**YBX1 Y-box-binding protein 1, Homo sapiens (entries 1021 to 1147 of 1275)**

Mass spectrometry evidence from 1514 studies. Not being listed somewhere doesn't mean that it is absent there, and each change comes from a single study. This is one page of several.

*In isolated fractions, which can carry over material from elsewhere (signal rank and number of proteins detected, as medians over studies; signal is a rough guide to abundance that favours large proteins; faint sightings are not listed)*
• colorectal cancer cell lines, culture medium | #890 of 4100 (1 study)
• cancer-associated fibroblasts, culture medium | #890 of 4100 (1 study)
• HCT116 cells, mitochondria | #730 of 2700 (1 study)
• fibroblasts, cytosol (Homo sapiens with Murine respirovirus) | #1100 of 5900 (1 study)
• K562 cells, lysosomes | #880 of 3700 (1 study)
• engineered vascular tissue, soluble extract | #1300 of 8100 (1 study)
• liver, low-speed pellet | #920 of 3600 (1 study)
• MOLM-14 cells, extracellular vesicles | #810 of 2800 (1 study)
• SU-DHL-5 cells, chromatin | #920 of 3400 (1 study)
• K562 cells, lysosomal insoluble fraction | #940 of 3600 (1 study)
• SK-N-AS cells, plasma membrane | #1100 of 4400 (1 study)
• PC-3 cells, membranes | #1200 of 4600 (1 study)
• IMR-90 cells, insoluble fraction | #1600 of 7300 (1 study)
• K562 cells, NP-40-soluble fraction | #1300 of 5400 (1 study)
• pancreatic cancer cell lines, culture medium | #1200 of 4100 (1 study)
• LS1034 cells, culture medium | #1500 of 5700 (1 study)
• IMR-90 cells, soluble fraction | #2000 of 7100 (1 study)

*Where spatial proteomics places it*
• nucleus | U2OS cells, NCI-H1568 cells, NCI-H1975 cells, NCI-H2009 cells, THP-1 cells, HCT116 cells

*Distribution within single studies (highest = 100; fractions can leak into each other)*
• haematopoietic and lymphoid cancer cell lines 100, bone cancer cell lines 92, autonomic ganglia cancer cell lines 72, stomach cancer cell lines 60, down to biliary tract cancer cell lines 28
• liver sinusoidal endothelial cells 100, hepatic stellate cells 77, hepatocytes 52, Kupffer cells 28
• foreskin fibroblasts 100, induced pluripotent stem cells 72, embryoid bodies 39
• RKO cells 100, induced pluripotent stem cells 40, HT-29 cells 20
• SEM cells cell surface 100, BV-173 cells cell surface 72, REH cells cell surface 53, TOM-1 cells cell surface 41, down to BEL-1 cells cell surface 19
• THP-1 cells 100, KG-1a cells 92, Mono-Mac-6 cells 82, NB4 cells 80, down to MOLM-13 cells 40
• cerebral cortex 100, lateral ganglionic eminence 77, medial ganglionic eminence 71, striatum 65, down to cerebellar white matter 37
• PNT2 cells membranes 100, SK-BR-3 cells membranes 91, Caco-2 cells membranes 20
• fractions of trophectoderm stem cells: nanovesicles 100, whole 77, extracellular vesicles 18
• RPE1 cells 100, HCT116 cells 61, U2OS cells 61, HEK293T cells 55
• MIA PaCa-2 cells 100, HPAC cells 61, SW1990 cells 60, PANC-1 cells 47, down to AsPC-1 cells 31
• bone marrow reticulocytes 100, reticulocytes 47, red blood cells 3
• fractions of HEK293T cells: microsomes 100, whole 18, REEP5-positive ER membrane vesicles 16
• fractions of HEK293T cells: microsomes 100, SEC61b-positive ER membrane vesicles 30, whole 18
• fractions of MDA-MB-231 cells: small extracellular vesicles 100, blebbisomes 80, large extracellular vesicles 33, motile vesicles 19

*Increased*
• BRAF-inhibitor-resistant human A375R melanoma cells selected with PLX4032; CR-1-31-B (10 nM, 36 h) vs DMSO: 1.7× (n=4)
• extracellular vesicles isolated from human amniotic fluid; term vs second trimester gestation: 6× (n=6)
• primary B cells isolated from human peripheral blood and cultured; EBV infection (2 days) vs uninfected: 2.9× (n=3)
• primary B cells isolated from human peripheral blood and cultured; EBV infection (4 days) vs uninfected: 2.2× (n=3)
• primary B cells isolated from human peripheral blood and cultured; EBV infection (7 days) vs uninfected: 1.9× (n=3)
• primary B cells isolated from human peripheral blood and cultured; EBV infection (14 days) vs uninfected: 1.8× (n=3)
• primary B cells isolated from human peripheral blood and cultured; EBV infection (28 days) vs uninfected: 1.7× (n=3)
• human bone marrow reticulocytes vs human circulating reticulocytes isolated from peripheral blood; bone marrow (immature) reticulocytes vs circulating reticulocytes: 2× (n=4)
• brain tissue from human donors; c9+FTLD-TDP vs healthy control: 2.3× (n=10)
• surgically resected breast tissue from patients with triple-negative breast cancer; triple-negative breast tumor vs matched adjacent non-tumor tissue: 2.9× (n=9)
• human CD4+ T cells isolated from peripheral blood; anti-CD3/CD28 activation (12 h) vs unstimulated: 2.6× (n=3)
• human CD8+ T cells isolated from peripheral blood; anti-CD3/CD28 activation with IL-2 (24 h) vs unstimulated: 4.1× (n=3)
• brain microvessels isolated from post-mortem human cortex; development group (neonates and infants) vs children and adults: 4.2× (n=10)
• primary chronic lymphocytic leukemia B cells from peripheral blood of patients, cultured ex vivo; 48 h after BCR stimulation vs before stimulation: 5.4× (n=6)
• primary chronic lymphocytic leukemia B cells from peripheral blood of patients, cultured ex vivo; 96 h after BCR stimulation vs before stimulation: 5.9× (n=6)
• colon tissue from colorectal cancer patients; colorectal cancer tumor vs adjacent normal tissue: 2.1× (n=45)
• 10-week cortical organoids differentiated from human induced pluripotent stem cells vs human induced pluripotent stem cells (UCLiOO017-A-1 line); cortical organoids (IDMA medium) vs undifferentiated iPSCs: 1.6× (n=3)
• human CRL-1620 brain cancer cells; Plasmax vs DMEM culture medium: 1.6× (n=3)
• esophageal epithelial biopsies from adults; eosinophilic esophagitis vs healthy control: 1.6× (n=10)
• laser-microdissected epithelial cells from human fallopian tube lesions and high-grade serous carcinoma; invasive carcinoma vs FOXJ1-negative epithelium: 2.2× (n=6)
• frontal cortex tissue homogenates from human donors; Alzheimer's disease (Braak 4-6) vs non-demented controls (Braak 0-3): 2.1× (n=30)
• frontal cortex tissue homogenates from human donors; cerebral amyloid angiopathy vs non-demented controls (Braak 0-3): 1.9× (n=5)
• human HEK293 cells; MVO26630 (AEP inhibitor, 24 h) vs untreated: 1.6× (n=3)
• extracellular vesicles from human HEK-293T cells; TSPAN2 overexpression vs CD63 overexpression: 1.9× (n=3)
• extracellular vesicles from human HEK-293T cells; TSPAN3 overexpression vs CD63 overexpression: 1.6× (n=3)
• polysomes isolated from human Huh7 cells; poliovirus (4 h) vs mock: 1.5× (n=3)
• laser-microdissected inner epidermis (excluding stratum corneum) of human skin biopsies; lesional vs non-lesional skin of psoriasis patients: 2× (n=8)
• laser-microdissected inner epidermis (excluding stratum corneum) of human skin biopsies; lesional psoriasis skin vs healthy control skin: 2.5× (n=8)
• small extracellular vesicles from the supernatant of human iPSC-derived astrocytes; JC polyomavirus infection (day 21) vs mock infection: 1.5× (n=4)
• small extracellular vesicles from the supernatant of human iPSC-derived astrocytes; JC polyomavirus infection (day 28) vs mock infection: 1.7× (n=4)
• human induced pluripotent stem cells differentiated into keratinocytes in culture; passage 0 vs day 17 of differentiation: 1.9× (n=5)
• NP-40-soluble proteins of human K562 cells; heat shock (1 h recovery) vs mock shock: 1.3× (n=3)
• formalin-fixed paraffin-embedded kidney transplant biopsies from patients; polyomavirus BK nephropathy vs stable graft function control: 3× (n=5, technical repeats)
• left ventricular myocardial tissue of human adults; aortic valve stenosis vs mitral valve regurgitation: 2.5× (n=17)
• fresh-frozen tumour tissue from patients with liver or bile duct cancers; hepatocellular carcinoma vs intrahepatic cholangiocarcinoma on normal liver: 2× (n=6)
• liver tissue of hepatocellular carcinoma patients; hepatocellular carcinoma tumor vs matched adjacent non-tumor tissue: 1.9× (n=8)
• immune cell-depleted cell pellets (tumor, hepatocyte and stromal cells) from liver tissue of patients with hepatocellular carcinoma; hepatocellular carcinoma tumor vs adjacent non-tumorous liver: 3.4× (n=29)
• surgically resected lung tissue from lung adenocarcinoma patients; lung adenocarcinoma vs matched adjacent normal lung: 2.8× (n=22)
• early-stage non-small cell lung cancer tumours; large cell neuroendocrine carcinoma vs adenocarcinoma: 1.4× (n=10)
• laser-microdissected cells from FFPE lymph node tissue of a patient with composite lymphoma; classical Hodgkin lymphoma cells vs small lymphocytic lymphoma cells: 2× (n=4, technical repeats)
• IL-2 expanded human MAIT cells isolated from blood and cultured; stimulation (anti-CD3/CD28, IL-12, IL-18, 18 h) vs IL-2 only: 2.1× (n=4)
• human MD55A3 melanoma cells; IFNγ (250 U/ml, 48 h) vs untreated: 2.2× (n=2)
• WHO grade I meningioma tumour tissue from patients; formalin-fixed paraffin-embedded vs fresh frozen preservation: 1.5× (n=8)
• formalin-fixed paraffin-embedded pancreas tissue from people; pancreatoblastoma vs normal: 1.7× (n=9)
• laser-microdissected cells from formalin-fixed prostate tissue of a patient with signet ring cell carcinoma; signet ring carcinoma cells vs non-cancerous epithelial cells: 1.5× (n=3)
• human induced pluripotent stem cell-derived retinal pigment epithelium monolayers; 12 h after enzymatic dissociation vs undissociated monolayer: 1.5× (n=3)
• human induced pluripotent stem cell-derived retinal pigment epithelium monolayers; 48 h after enzymatic dissociation vs undissociated monolayer: 1.9× (n=3)
• pooled Type II muscle fibres from vastus lateralis of young men in the resistance training group; after vs before 4 weeks of resistance training: 1.9× (n=9)
• skin biopsies of human volunteers and psoriasis patients; psoriatic lesional skin vs healthy skin: 2.4× (n=5)
• skin biopsies of human volunteers and psoriasis patients; lesional vs normally looking skin of psoriasis patients: 1.5× (n=5)
• human SK-N-SH neuroblastoma cells; West Nile virus infection vs mock: 1.6× (n=3)
• tissue-engineered human veins; reconditioning with whole blood vs decellularized: 1.4× (n=15)

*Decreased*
• human oocytes and preimplantation embryos from clinically discarded material; 2-cell embryo vs germinal vesicle oocyte: 6.8× (n=2)
• extracellular vesicles from culture supernatant of human 786-O luciferase-expressing renal cell carcinoma cells; bone metastatic 786-O BM vs parental 786-O luc: 2.6× (n=3)
• human A431 epidermoid carcinoma cells; gefitinib (48 h) vs untreated, both with control siRNA: 1.4× (n=3)
• human A431 epidermoid carcinoma cells; gefitinib (48 h) vs untreated, both with BCL6 siRNA: 1.3× (n=3)
• human A549 lung carcinoma cells (lysate); actinomycin D + nutlin-3a vs untreated: 3.5× (n=3)
• human A549 cells; PR8 wild-type influenza A virus infection vs mock: 1.5× (n=6)
• human A549 lung adenocarcinoma cells pre-treated with interferon alpha; RTCB knockout vs non-targeting control, both pre-treated with interferon alpha: 1.6× (n=4)
• human A549 lung adenocarcinoma cells; bleomycin (60 ug/mL, 72 h) vs DMSO control: 1.7× (n=5)
• human A549 cells; influenza A virus infection (18 h) vs mock: 6.9× (n=3)
• human bone marrow-derived mesenchymal stromal cells expanded in culture; adipogenic differentiation (14 days) vs undifferentiated: 1.7× (n=5)
• brain organoids derived from human induced pluripotent stem cells; prototypic OROV BeAn infection vs mock: 5.7× (n=3)
• brain organoids derived from human induced pluripotent stem cells; novel reassortant OROV infection vs mock: 5.2× (n=3)
• human BxPC-3 pancreatic carcinoma cells; myr-BRC4 (5 µM, 24 h) vs untreated: 2.3× (n=3)
• chronically stimulated human primary CD8+ T cells expanded in culture; TWS119 (7 µmol/L) vs DMSO: 2× (n=3)
• human cerebral organoids derived from stem cells; day 120 vs day 0 of differentiation: 1.5× (n=4)
• human neocortex-derived neuroepithelial stem cell cultures; 30 days of differentiation vs undifferentiated stem cells: 2.3× (n=3)
• human neocortex-derived neuroepithelial stem cell cultures; 60 days of differentiation vs undifferentiated stem cells: 3.8× (n=3)
• human neocortex-derived neuroepithelial stem cell cultures; 90 days of differentiation vs undifferentiated stem cells: 4.8× (n=3)
• human neocortex-derived neuroepithelial stem cell cultures; 120 days of differentiation vs undifferentiated stem cells: 2.9× (n=2)
• embryoid bodies differentiated from human hi12 iPSCs vs human hi12 induced pluripotent stem cells; embryoid bodies vs iPSCs: 1.9× (n=3)
• embryoid bodies differentiated from human H9 embryonic stem cells vs human H9 embryonic stem cells; embryoid body differentiation vs undifferentiated stem cells: 1.4× (n=3)
• embryoid bodies differentiated from human HS980 embryonic stem cells vs human HS980 embryonic stem cells; embryoid body differentiation vs undifferentiated stem cells: 1.5× (n=3)
• urea-soluble insoluble fraction of human HEK293 cells transfected with huntingtin exon 1 constructs; Httex1 72Q-GFP vs GFP alone: 2.4× (n=3)
• human HEK293 cells; MRPS27 knockout vs wild type: 2× (n=4)
• human HEK293 cells; MRPS31 knockout vs wild type: 2.4× (n=4)
• CD34-positive hematopoietic stem cells from mobilized peripheral blood of healthy donors, expanded in vitro; 14 days on 3D PDMS scaffolds vs day 0: 2.1× (n=4)
• human induced pluripotent stem cells undergoing hepatogenic differentiation; day 12 of hepatogenic differentiation vs day 0 undifferentiated: 2.3× (n=4)
• human induced pluripotent stem cells undergoing hepatogenic differentiation; day 12 of HC3X differentiation vs day 0 undifferentiated: 1.9× (n=4)
• human induced pluripotent stem cells undergoing hepatogenic differentiation; day 20 of HC3X differentiation vs day 0 undifferentiated: 5.6× (n=4)
• human hTERT RPE-1 retinal pigment epithelial cells; ionizing radiation-induced senescence vs proliferating cells: 1.9× (n=4)
• human Huh7 hepatoma cells; 10 mM FAC with copper vs 10 mM FAC alone: 1.6× (n=4)
• human imBMEP-A immortalized bone marrow erythroid progenitor cells; day 7 vs day 0 of differentiation: 1.6× (n=8)
• induced hepatocytes differentiated from human iPSCs in culture vs human induced pluripotent stem cells; induced hepatocytes vs iPSCs, both control: 2.5× (n=5)
• human hiPSC-derived Ngn2-induced neurons vs human hiPSCs; Ngn2-induced neurons (18 days) vs hiPSCs: 2.7× (n=2)
• human iPSC-derived NGN2-induced glutamatergic neurons; differentiation time point 10 vs time point 1: 2.9× (n=2)
• H9 human embryonic stem cells differentiating into induced neurons by NGN2 induction; day 10 vs day 0 of neuronal differentiation: 1.5× (n=2)
• day-12 induced neurons derived from human H9 embryonic stem cells; ATG12 knockout vs wild type: 1.3× (n=3)
• human iPSC-derived NGN2-induced glial-free excitatory neurons (igNeurons) differentiated from iPSCs; 9 days of differentiation vs undifferentiated iPSCs: 2× (n=3)
• human iPSC-derived NGN2-induced glial-free excitatory neurons (igNeurons) differentiated from iPSCs; day 40 neurons vs undifferentiated iPSCs: 2.4× (n=3)
• human iPSC-derived cells carrying doxycycline-inducible NGN2, cultured feeder-free; day 7 of neuronal induction vs undifferentiated iPSCs: 2.6× (n=3)
• human iPSC-derived cells carrying doxycycline-inducible NGN2, cultured feeder-free; day 14 of neuronal induction vs undifferentiated iPSCs: 3.3× (n=3)
• human iPSC-derived cardiomyocytes; day 60 vs day 5 of maturation, cTnC D65A mutant: 11× (n=3)